RPS5 (Small ribosomal subunit protein uS7) in Saccharomyces cerevisiae

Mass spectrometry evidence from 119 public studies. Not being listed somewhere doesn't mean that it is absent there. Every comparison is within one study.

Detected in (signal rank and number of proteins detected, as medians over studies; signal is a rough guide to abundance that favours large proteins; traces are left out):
- meiotic cells | #62 of 2600 (1 study)
- cultured cells | #69 of 2800 (97 studies, middle half 45 to 93)
- colonies | #130 of 2500 (1 study)
- yeast bread (Triticum aestivum with Saccharomyces cerevisiae) | #260 of 1400 (1 study)

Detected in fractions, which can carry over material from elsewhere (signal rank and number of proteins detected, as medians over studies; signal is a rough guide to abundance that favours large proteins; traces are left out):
- cultured cells, polysome fraction F3 | #7 of 840 (1 study)
- cultured cells, monosome fraction F1 | #13 of 1000 (1 study)
- cultured cells, polysome fraction F4 | #12 of 810 (1 study)
- cultured cells, ribosomes | #20 of 1900 (1 study)
- cultured cells, heavy polysome fraction F5 | #12 of 680 (1 study)
- cultured cells, size-exclusion fraction 6 (high molecular weight) | #12 of 580 (1 study)
- cultured cells, polysome fraction F2 (disomes) | #16 of 920 (1 study)
- cultured cells, crude membranes | #32 of 3500 (1 study)
- cultured cells, size-exclusion fraction 5 (high molecular weight) | #17 of 610 (1 study)
- cultured cells, insoluble fraction | #39 of 3000 (2 studies, 34 to 44)
- cultured cells, 78,000 g pellet | #42 of 2800 (1 study)
- cultured cells, 24,000 g pellet | #52 of 3400 (1 study)
- cultured cells, pellet fraction (high molecular weight complexes) | #26 of 830 (1 study)
- cultured cells, soluble fraction | #45 of 2200 (4 studies, 30 to 60)
- cultured cells, cytosol | #50 of 2600 (1 study)
- cultured cells, nucleus | #60 of 3400 (2 studies, 30 to 90)
- cultured cells, 1,000 g pellet | #68 of 3900 (1 study)
- cultured cells, 12,000 g pellet | #66 of 3600 (1 study)
- cultured cells, 6,000 g pellet | #89 of 4000 (1 study)
- cultured cells, 3,000 g pellet | #89 of 3900 (1 study)
- cultured cells, carbonate-washed membranes | #100 of 2900 (1 study)
- cultured cells, ER membranes, Rtn1 immunoisolation | #140 of 2300 (1 study)
- cultured cells, mitochondria | #160 of 2900 (4 studies, 34 to 660)
- cultured cells, ER membranes, Elo3 immunoisolation | #160 of 2100 (1 study)
- cultured cells, chromatin | #240 of 4300 (2 studies, 200 to 280)
- cultured cells, vacuolar membrane | #260 of 2600 (1 study)
- cultured cells, vacuoles | #250 of 1600 (4 studies, 170 to 350)

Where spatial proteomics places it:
- ribosome | yeast cells

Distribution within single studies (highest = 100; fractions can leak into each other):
- fractions of cultured cells: crude membranes 100, whole 60, carbonate-washed membranes 55, ER membranes, Rtn1 immunoisolation 22
- fractions of cultured cells: 100 kDa filter retentate 100, 30 kDa filter retentate 2, 50 kDa filter retentate 2
- fractions of cultured cells: 78,000 g pellet 100, 24,000 g pellet 37, cytosol 33, 1,000 g pellet 22, down to 6,000 g pellet 13

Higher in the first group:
- sucrose gradient fractions of formaldehyde-crosslinked cytoplasmic extracts from Saccharomyces cerevisiae BY4741 cells | 0.45 mM H2O2 (15 min) vs untreated, monosome fraction | 5.1× (n=4)
- sucrose gradient fractions of formaldehyde-crosslinked cytoplasmic extracts from Saccharomyces cerevisiae BY4741 cells | 10 mM 3-AT (15 min) vs untreated, monosome fraction | 6.7× (n=4)

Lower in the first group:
- Saccharomyces cerevisiae yeast cells in beer fermentation | 24 h vs start of fermentation | 1.5× (n=2)
- wild-type Saccharomyces cerevisiae cells grown in SCD medium | tunicamycin (4 h) vs untreated | 2× (n=4)
- wild-type Saccharomyces cerevisiae cells grown in SCD medium | tunicamycin (4 h) vs untreated, in rpn4 deletion cells | 1.8× (n=4)
- soluble fraction of Saccharomyces cerevisiae cultures | 37 °C for 30 min then recovery at 25 °C vs 25 °C | 1.7× (n=3)
- soluble fraction of Saccharomyces cerevisiae cultures | 42 °C for 30 min then recovery at 25 °C vs 25 °C | 1.8× (n=3)
- Saccharomyces cerevisiae chemostat cultures at dilution rate 0.2 per hour | nitrogen limitation (C/N 30) vs carbon limitation | 1.3× (n=2)
- Saccharomyces cerevisiae chemostat cultures at dilution rate 0.2 per hour | nitrogen limitation (C/N 50) vs carbon limitation | 1.6× (n=2)
- Saccharomyces cerevisiae cells grown in synthetic complete glucose medium | ups1Δ vs wild type | 1.6× (n=4)
- Saccharomyces cerevisiae cells | 42 °C for 60 min vs 25 °C, Hsf1-depleted Msn2/4-deleted cells | 1.7× (n=3)
- Saccharomyces cerevisiae cells | Hsf1 depletion with Msn2/Msn4 deletion vs wild type, at 37 °C for 60 min | 2.2× (n=3)
- Saccharomyces cerevisiae cells | ethanol vs glucose as carbon source, wild type | 1.6× (n=4)

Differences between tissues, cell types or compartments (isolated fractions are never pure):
- Saccharomyces cerevisiae cells expressing Elo3 bait grown in SCD complete medium | Elo3-isolated ER membranes vs whole cell lysate | 2.5× higher (n=3)
- Saccharomyces cerevisiae cells expressing Rtn1 bait grown in SCD complete medium | Rtn1-isolated ER membranes vs whole cell lysate | 2.7× higher (n=3)

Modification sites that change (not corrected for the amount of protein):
- S163 phosphorylation (P26783): Saccharomyces cerevisiae wild-type cells grown in synthetic dextrose complete medium | nitrogen starvation vs exponential growth, wild type | 1.8× lower (n=6)
- S208 phosphorylation (P26783): Saccharomyces cerevisiae wild-type cells grown in synthetic dextrose complete medium | nitrogen starvation vs exponential growth, wild type | 2.4× higher (n=6)
- S96 phosphorylation (P26783): Saccharomyces cerevisiae wild-type cells grown in synthetic dextrose complete medium | nitrogen starvation vs exponential growth, wild type | 1.6× higher (n=6)